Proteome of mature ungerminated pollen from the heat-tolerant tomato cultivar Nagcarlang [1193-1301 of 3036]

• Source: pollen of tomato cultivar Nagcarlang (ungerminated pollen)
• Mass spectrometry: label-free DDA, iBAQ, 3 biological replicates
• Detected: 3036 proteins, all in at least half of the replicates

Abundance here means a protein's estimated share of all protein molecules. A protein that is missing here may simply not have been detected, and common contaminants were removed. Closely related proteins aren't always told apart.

Rank,Id,Protein name,Organism,Abundance (ppm),Detected in
1193,Solyc05g012070.3.1UDP-glucose:proteintra,Solyc05g012070.3.1 UDP-glucose:protein transglucosylase-like protein,,61,3/3
1194,TSC10A,Solyc06g054330.3.1 NAD(P)-binding Rossmann-fold superfamily protein (AHRD V3.3 *** A0A1I9LMA8_ARATH),Arabidopsis thaliana,61,3/3
1195,CTI12_AA425900,Solyc08g007320.3.1 Tryptophan RNA-binding attenuator protein-like protein (AHRD V3.3 *** A0A2U1LYZ7_ARTAN),Artemisia annua,61,3/3
1196,T459_16407,Solyc03g025750.5.1 Actin-depolymerizing factor (AHRD V3.11 *** tr,Capsicum annuum,60,3/3
1197,T459_20593,Solyc07g062610.4.1 Protein DJ-1-like protein B (AHRD V3.3 *** A0A2G2Z591_CAPAN),Capsicum annuum,60,3/3
1198,Solyc05g005220.1.1Unknownprotein,Solyc05g005220.1.1 Unknown protein,,60,3/3
1199,BVC80_9099g180,Solyc09g066470.4.1 ABC transporter-like (AHRD V3.3 *** A0A200PW10_9MAGN),Macleaya cordata,60,3/3
1200,At3g07810,Solyc10g006050.3.1 RNA-binding (RRM/RBD/RNP motifs) family protein (AHRD V3.3 *** F4JFN7_ARATH),Arabidopsis thaliana,60,3/3
1201,CQW23_00435,Solyc08g079260.3.1 TPR repeat-containing thioredoxin TDX (AHRD V3.3 *-* A0A2G2XKR1_CAPBA),Capsicum baccatum,60,3/3
1202,T459_12447,Solyc12g007130.2.1 Protein LIKE COV 2 (AHRD V3.3 *** A0A2G2ZPX7_CAPAN),Capsicum annuum,60,3/3
1203,A0A2G2V0C5,"Solyc12g094450.3.1 Enoyl-CoA hydratase 2, peroxisomal (AHRD V3.3 *** A0A2G2V0C5_CAPBA)",Capsicum baccatum,60,3/3
1204,Solyc08g014420.4.1mitogen-activatedprote,Solyc08g014420.4.1 mitogen-activated protein kinase 2,,60,3/3
1205,LC_TR11359_c0_g1_i1_g.39964,Solyc07g008340.4.1 ABC transporter E family member 2 (AHRD V3.3 *** A0A1J3F317_NOCCA),Noccaea caerulescens,60,3/3
1206,Solyc06g067920.3.1Cytochrome.1,Solyc06g067920.3.1 Cytochrome .1,,59,3/3
1207,CTI12_AA112230,Solyc10g081310.2.1 Histidine triad (HIT) protein (AHRD V3.3 *** A0A2U1PU92_ARTAN),Artemisia annua,59,3/3
1208,Solyc03g031880.3.1Lysine-specifichistone,Solyc03g031880.3.1 Lysine-specific histone demethylase.1,,59,3/3
1209,A0A2G3AQU6,Solyc02g085100.3.1 Glucose-6-phosphate 1-epimerase (AHRD V3.3 *** A0A2G3AQU6_CAPCH),,59,3/3
1210,LOC109002294,Solyc01g104040.4.1 UDP-glucose:glycoprotein glucosyltransferase (AHRD V3.3 *** A0A2I4FV41_9ROSI),Juglans regia,59,3/3
1211,Solyc01g049960.4.1chromosome-associatedk,Solyc01g049960.4.1 chromosome-associated kinesin (AHRD V3.3 *** AT4G26410.1),,59,3/3
1212,L195_g005859,Solyc06g075340.5.1 Carbamoyl-phosphate synthase large chain-like protein (AHRD V3.11 *** tr,Trifolium pratense,59,3/3
1213,A0A2G3BW41,Solyc01g110520.3.1 Amidophosphoribosyltransferase (AHRD V3.3 *** A0A2G3BW41_CAPCH),,59,3/3
1214,L195_g004141,Solyc07g008940.3.1 Core-2 i-branching beta-n-acetylglucosaminyltransferase family protein (AHRD V3.3 *** A0A2K3NX74_TRIPR),Trifolium pratense,59,3/3
1215,LOC109012431,Solyc03g111640.4.1 programmed cell death protein 4-like (AHRD V3.3 *** A0A2I4H0D9_9ROSI),Juglans regia,58,3/3
1216,IDI,Solyc04g056390.3.1 Isopentenyl-diphosphate Delta-isomerase (AHRD V3.3 *** A0A2L0V4K4_9APIA),Trachyspermum ammi,58,3/3
1217,BVC80_9087g85,Solyc02g078360.4.1 Glutaredoxin (AHRD V3.3 *** A0A200PQV3_9MAGN),Macleaya cordata,58,3/3
1218,CQW23_27720,Solyc12g017310.3.1 Defective in cullin neddylation protein (AHRD V3.3 *** A0A2G2VEI1_CAPBA),Capsicum baccatum,58,3/3
1219,L195_g004963,Solyc01g108600.3.1 Presequence protease chloroplastic/mitochondrial-like (AHRD V3.3 *** A0A2K3NZI3_TRIPR),Trifolium pratense,58,3/3
1220,T459_06617,Solyc02g092300.1.1 50S ribosomal protein L7/L12 (AHRD V3.3 *** A0A1U8FNY5_CAPAN),Capsicum annuum,57,3/3
1221,BVC80_155g10,Solyc10g006850.4.1 Arf GTPase activating protein (AHRD V3.3 *** A0A200RBV9_9MAGN),Macleaya cordata,57,3/3
1222,LOC102600156,Solyc01g103900.3.1 Phospholipase D (AHRD V3.11 *-* tr,Solanum lycopersicum,57,3/3
1223,A0A2I4FME0,"Solyc07g052430.3.1 transmembrane protein 97-like (AHRD V3.3 *** A0A2I4FME0_9ROSI),Pfam:PF10914",Juglans regia,57,3/3
1224,Solyc03g098280.4.1Argonaute1b,Solyc03g098280.4.1 Argonaute 1b,,57,3/3
1225,CQW23_18728,Solyc01g093970.4.1 Hexosyltransferase (AHRD V3.3 *** A0A2G2W3R9_CAPBA),Capsicum baccatum,57,3/3
1226,CQW23_30898,Solyc06g063410.4.1 ATP-dependent Clp protease ATP-binding subunit ClpX (AHRD V3.3 *** A0A2G2V959_CAPBA),Capsicum baccatum,57,3/3
1227,Solyc03g098700.1.1Cysteineproteaseinhibi,Solyc03g098700.1.1 Cysteine protease inhibitor.1,,57,3/3
1228,Solyc04g045390.1.1transmembraneprotein(A,Solyc04g045390.1.1 transmembrane protein (AHRD V3.3 *-* AT1G67540.2),,57,3/3
1229,Solyc03g097200.3.1carboxypeptidase(AHRDV,Solyc03g097200.3.1 carboxypeptidase (AHRD V3.3 *** AT5G38060.1),,56,2/3
1230,T459_08181,Solyc03g122090.3.1 25.3 kDa vesicle transport protein (AHRD V3.3 *** A0A1U8G1E9_CAPAN),Capsicum annuum,56,3/3
1231,T459_10070,Solyc03g111340.4.1 Ubiquitin-like modifier-activating enzyme 5 (AHRD V3.3 *** A0A1U8FY81_CAPAN),Capsicum annuum,56,3/3
1232,L195_g013014,Solyc08g077510.4.1 Poly(U)-specific endoribonuclease-B-like protein (AHRD V3.3 *** A0A2K3PLY2_TRIPR),Trifolium pratense,56,3/3
1233,CQW23_23005,Solyc09g092680.4.1 Protein transport protein SEC23 (AHRD V3.3 *** A0A2G2W2H2_CAPBA),Capsicum baccatum,56,3/3
1234,Solyc04g056610.3.1isopentenyl-diphosphat,Solyc04g056610.3.1 isopentenyl-diphosphate delta-isomerase (AHRD V3.3 *** AT5G55610.1),,56,3/3
1235,CQW23_00893,Solyc08g075390.4.1 Nudix hydrolase 3 (AHRD V3.3 *** A0A2G2XM34_CAPBA),Capsicum baccatum,56,3/3
1236,Solyc01g103370.3.1smallGTP-bindingprotei,Solyc01g103370.3.1 small GTP-binding protein B,,56,3/3
1237,Solyc12g011270.2.1ethylene-responsiveelo,Solyc12g011270.2.1 ethylene-responsive elongation factor EF-Ts precursor,,56,3/3
1238,MTE17.27,Solyc09g090520.3.1 RNA-binding (RRM/RBD/RNP motifs) family protein (AHRD V3.3 *-* F4K4W6_ARATH),Arabidopsis thaliana,56,3/3
1239,A0A2G3BVX6,Solyc01g109890.3.1 Chaperone protein dnaJ 10 (AHRD V3.3 *** A0A2G3BVX6_CAPCH),,56,3/3
1240,T459_29488,Solyc11g008610.3.1 CMP-sialic acid transporter 2 (AHRD V3.3 *** A0A1U8EWJ1_CAPAN),Capsicum annuum,56,3/3
1241,T459_34641,Solyc07g055080.3.1 Proteasome subunit alpha type (AHRD V3.3 *** A0A1U8HBV3_CAPAN),Capsicum annuum,56,3/3
1242,A0A2U1KV95,"Solyc08g007100.4.1 Haloacid dehalogenase-like hydrolase (HAD) superfamily protein (AHRD V3.3 *** A0A2U1KV95_ARTAN),Pfam:PF13419",Artemisia annua,56,3/3
1243,T459_30149,Solyc12g038970.3.1 Agmatine deiminase (AHRD V3.3 *** A0A1U8EXZ9_CAPAN),Capsicum annuum,56,3/3
1244,CTI12_AA573760,Solyc06g006100.3.1 Anthranilate synthase (AHRD V3.3 *** A0A2U1KR52_ARTAN),Artemisia annua,55,3/3
1245,Solyc10g078930.2.1Activatorof90kDaheatsh,Solyc10g078930.2.1 Activator of 90 kDa heat shock protein ATPase-like protein.1,,55,3/3
1246,THD1,Solyc02g071890.3.1 Histidinol dehydrogenase (AHRD V3.3 *** O48933_NOCGO),Noccaea goesingensis,55,3/3
1247,Solyc10g007390.3.1Proteintransportprotei,Solyc10g007390.3.1 Protein transport protein Sec.1,,55,3/3
1248,Atu4691,Solyc03g120670.3.1 2-hydroxyacid dehydrogenase (AHRD V3.3 *** A9CH04_AGRFC),Agrobacterium fabrum,55,3/3
1249,NINV10,Solyc01g100810.3.1 Neutral/alkaline invertase (AHRD V3.3 *** V5N4X0_MANES),Manihot esculenta,55,3/3
1250,CQW23_02614,Solyc01g068640.3.1 AarF domain-containing protein kinase 4 (AHRD V3.3 *** A0A2G2XSA9_CAPBA),Capsicum baccatum,55,3/3
1251,T459_27191,Solyc05g012540.5.1 Heparanase-like protein 2 (AHRD V3.11 *** tr,Capsicum annuum,55,3/3
1252,A0A2U1ML03,Solyc01g094150.3.1 AAA-type ATPase family protein (AHRD V3.3 *** A0A2U1ML03_ARTAN),Artemisia annua,55,3/3
1253,T459_34488,Solyc07g009320.3.1 Mitochondrial outer membrane import complex protein METAXIN (AHRD V3.3 *** A0A2G2XVX3_CAPAN),Capsicum annuum,54,3/3
1254,A0A2G3D677,Solyc02g078400.3.1 Allantoinase (AHRD V3.3 *** A0A2G3D677_CAPCH),,54,3/3
1255,Solyc10g084690.2.1ADP-ribosylationfactor,Solyc10g084690.2.1 ADP-ribosylation factor GTPase-activating protein.1,,54,3/3
1256,BVC80_9033g39,Solyc03g079930.3.1 Mitochondrial glycoprotein (AHRD V3.3 *** A0A200QYU1_9MAGN),Macleaya cordata,54,3/3
1257,A0A2G3BDT2,Solyc11g062270.2.1 Signal recognition particle subunit SRP72 (AHRD V3.3 *** A0A2G3BDT2_CAPCH),,54,3/3
1258,T459_28396,Solyc11g072010.3.1 Homoserine dehydrogenase (AHRD V3.3 *** A0A1U8EXE8_CAPAN),Capsicum annuum,54,3/3
1259,Solyc11g068540.2.1beta-alaninesynthase,Solyc11g068540.2.1 beta-alanine synthase,,54,3/3
1260,T459_17195,Solyc10g007010.1.1 Cytochrome c oxidase copper chaperone (AHRD V3.3 *** A0A1U8H381_CAPAN),Capsicum annuum,54,3/3
1261,L195_g023405,Solyc08g067810.3.1 Ctc-interacting domain 6 (AHRD V3.3 *** A0A2K3NAR3_TRIPR),Trifolium pratense,54,3/3
1262,Solyc11g006580.3.1RNApyrophosphohydrolas,Solyc11g006580.3.1 RNA pyrophosphohydrolase (AHRD V3.3 *** RPPH_RHOS5),,54,3/3
1263,Solyc11g069690.3.1Proteindisulfide-isome,Solyc11g069690.3.1 Protein disulfide-isomerase 5.1,,54,3/3
1264,Tie-dyed2,Solyc11g005980.3.1 Callose synthase (AHRD V3.3 *** K7PRK8_MAIZE),Zea mays,53,3/3
1265,LOC109014081,Solyc03g083970.3.1 BAG family molecular chaperone regulator 7-like (AHRD V3.3 *** A0A2I4H718_9ROSI),Juglans regia,53,3/3
1266,SPS,Solyc08g042000.3.1 Sucrose phosphate synthase (AHRD V3.3 *** I7EKT3_LITCN),Litchi chinensis,53,3/3
1267,Solyc01g094780.5.1LDLreceptorwinglesssig,,,53,3/3
1268,T459_00060,Solyc08g082850.3.1 ABC transporter F family member 3 (AHRD V3.3 *** A0A1U8G267_CAPAN),Capsicum annuum,53,3/3
1269,CQW23_26576,Solyc11g072530.2.1 V-type proton ATPase subunit a (AHRD V3.3 *** A0A2G2VP84_CAPBA),Capsicum baccatum,53,3/3
1270,A0A2U1MP59,"Solyc10g080680.3.1 Adenylyl-sulfate kinase (AHRD V3.3 *** A0A2U1MP59_ARTAN),Pfam:PF01583",Artemisia annua,53,3/3
1271,Solyc11g012410.2.1myo-inositolmonophosph,Solyc11g012410.2.1 myo-inositol monophosphatase 3,,53,3/3
1272,Solyc07g056140.3.1ADP-glucosepyrophospho,Solyc07g056140.3.1 ADP-glucose pyrophosphorylase small subunit,,53,3/3
1273,Solyc02g086880.4.1formatedehydrogenase,Solyc02g086880.4.1 formate dehydrogenase,,53,3/3
1274,Solyc05g056130.4.1Dolichyl-diphosphoolig,Solyc05g056130.4.1 Dolichyl-diphosphooligosaccharide--protein glycosyltransferase subunit.1,,53,3/3
1275,A0A2G3BV42,Solyc01g106360.3.1 Fatty acid amide hydrolase (AHRD V3.3 *** A0A2G3BV42_CAPCH),,53,3/3
1276,A0A2G3BVG4,Solyc01g107470.5.1 LYR motif-containing protein (AHRD V3.11 *** tr,,52,3/3
1277,A0A2G3BV07,Solyc10g047950.2.1 Inorganic pyrophosphatase (AHRD V3.3 *** A0A2G3BV07_CAPCH),,52,3/3
1278,A0A2G3BIH9,Solyc09g009780.4.1 Glucosamine 6-phosphate N-acetyltransferase (AHRD V3.3 *** A0A2G3BIH9_CAPCH),,52,3/3
1279,Solyc10g017530.3.1RNAhelicaseDEAD33,Solyc10g017530.3.1 RNA helicase DEAD33,,52,3/3
1280,LOC109009541,Solyc07g016170.4.1 L-arabinokinase-like (AHRD V3.3 *** A0A2I4GNX5_9ROSI),Juglans regia,52,3/3
1281,Solyc03g111720.3.1Peptidemethioninesulfo,Solyc03g111720.3.1 Peptide methionine sulfoxide reductase (AHRD V3.3 *** MSRA_SOLLC),,52,3/3
1282,T459_33196,Solyc09g007540.3.1 Valine--tRNA ligase (AHRD V3.3 *** A0A2G2XZM1_CAPAN),Capsicum annuum,52,3/3
1283,A0A2G3CD11,Solyc12g010390.2.1 Transmembrane 9 superfamily member (AHRD V3.3 *** A0A2G3CD11_CAPCH),,52,3/3
1284,Os05g0317200,Solyc07g045290.3.1 Long chain acyl-CoA synthetase (AHRD V3.3 *** Q5W6W7_ORYSJ),Oryza sativa,52,3/3
1285,CQW23_29073,Solyc12g094470.4.1 L-ascorbate oxidase-like protein (AHRD V3.11 *** tr,Capsicum baccatum,52,3/3
1286,A0A2G2Y5B9,"Solyc11g010290.2.1 Dicarboxylate transporter 2.1, chloroplastic (AHRD V3.3 *** A0A2G2Y5B9_CAPAN)",Capsicum annuum,52,3/3
1287,Solyc04g080960.4.1pre-pro-cysteineprotei,Solyc04g080960.4.1 pre-pro-cysteine proteinase,,52,3/3
1288,Solyc10g081120.3.1alpha-L-arabinofuranos,Solyc10g081120.3.1 alpha-L-arabinofuranosidase,,52,3/3
1289,L195_g013712,Solyc10g008860.1.1 Glycosyltransferase (AHRD V3.3 *** A0A2K3PNX3_TRIPR),Trifolium pratense,52,3/3
1290,Solyc01g090770.4.1alanine-tRNAligase(AHR,Solyc01g090770.4.1 alanine-tRNA ligase (AHRD V3.3 *** AT2G45060.1),,52,3/3
1291,Solyc12g099990.2.1Calmodulin5,Solyc12g099990.2.1 Calmodulin 5,,52,3/3
1292,A0A2G3BUF3,Solyc01g098840.3.1 Mevalonate kinase (AHRD V3.3 *** A0A2G3BUF3_CAPCH),,52,3/3
1293,T459_33681,Solyc01g100120.4.1 Kinesin-like protein (AHRD V3.3 *** A0A2G2XY75_CAPAN),Capsicum annuum,51,3/3
1294,L195_g018441,Solyc04g012040.3.1 26S proteasome non-ATPase regulatory subunit 12-like protein (AHRD V3.3 *** A0A2K3MWS1_TRIPR),Trifolium pratense,51,3/3
1295,L195_g001001,Solyc12g019300.2.1 Acetolactate synthase small subunit chloroplastic-like (AHRD V3.3 *-* A0A2K3NNG6_TRIPR),Trifolium pratense,51,3/3
1296,A0A2G3DCR6,Solyc08g076080.3.1 Xyloglucan endotransglucosylase/hydrolase (AHRD V3.3 *** A0A2G3DCR6_CAPCH),,51,3/3
1297,LOC102592916,Solyc12g011120.4.1 Glucose-1-phosphate adenylyltransferase (AHRD V3.11 *** tr,Solanum lycopersicum,51,3/3
1298,T459_12803,Solyc11g044310.2.1 Proline iminopeptidase (AHRD V3.3 *** A0A1U8GCK3_CAPAN),Capsicum annuum,51,3/3
1299,Solyc12g010400.2.1hypotheticalprotein(AH,Solyc12g010400.2.1 hypothetical protein (AHRD V3.3 *-* AT2G46490.1),,51,3/3
1300,Solyc02g065300.1.1Leucine--tRNAligase,"Solyc02g065300.1.1 Leucine--tRNA ligase, cytoplasmic (AHRD V3.3 *** A0A2G3D329_CAPCH)",,51,3/3
1301,M569_02735,Solyc10g008010.4.1 Proteasome subunit alpha type (AHRD V3.3 *** S8CX89_9LAMI),Genlisea aurea,51,3/3